# Sez6l2 – Seizure 6-like protein 2 in Rattus norvegicus [D4A6P1]

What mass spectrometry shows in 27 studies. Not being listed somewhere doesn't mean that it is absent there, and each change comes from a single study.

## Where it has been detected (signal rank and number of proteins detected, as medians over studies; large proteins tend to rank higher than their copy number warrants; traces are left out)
cerebrospinal fluid: #270 of 990 (1 study)
cortical neurons: #1300 of 4700 (1 study)
brain: #1600 of 5700 (2 studies, 1400 to 1700)
INS-1E cells: #2400 of 10000 (1 study)
INS-1 cells: #1800 of 5000 (1 study)
hippocampus: #1900 of 5200 (6 studies, 1700 to 2200)
cerebral cortex: #1700 of 3900 (1 study)
cultured neuronal cells: #2300 of 6300 (1 study)
PC12 cells: #1800 of 3700 (2 studies, 1600 to 2000)
spinal cord: #2500 of 6700 (2 studies, 890 to 4100)
nucleus accumbens: #2400 of 5900 (2 studies, 1900 to 3000)
frontal cortex: #2400 of 5800 (2 studies, 1400 to 3500)
medial prefrontal cortex: #2200 of 4500 (1 study)
medial amygdala: #2300 of 4500 (1 study)
cerebellum molecular layer: #2600 of 5100 (1 study)
neocortex: #2200 of 3300 (1 study)
cerebellar white matter: #3000 of 4900 (1 study)
neurointermediate lobe of pituitary: #5300 of 7800 (1 study)

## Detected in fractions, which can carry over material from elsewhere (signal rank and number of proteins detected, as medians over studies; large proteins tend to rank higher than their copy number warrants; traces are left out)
cortical neurons, cell surface: #110 of 830 (1 study)
INS-1E cells, membranes: #1400 of 9300 (1 study)
INS-1E cells, nucleus: #2100 of 9300 (1 study)

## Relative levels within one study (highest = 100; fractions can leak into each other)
fractions of INS-1E cells: membranes 100, nucleus 82, whole 63, cytoplasm 6

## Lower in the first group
rat INS-1E insulinoma cells; thapsigargin 200 nM (16 h) vs untreated: 2.8x (n=2)
rat INS-1E insulinoma cells; thapsigargin 200 nM (24 h) vs untreated: 3.3x (n=2)

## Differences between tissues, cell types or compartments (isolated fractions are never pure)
Rattus norvegicus INS-1E cells; cytoplasm vs total lysate: 12x lower (n=3)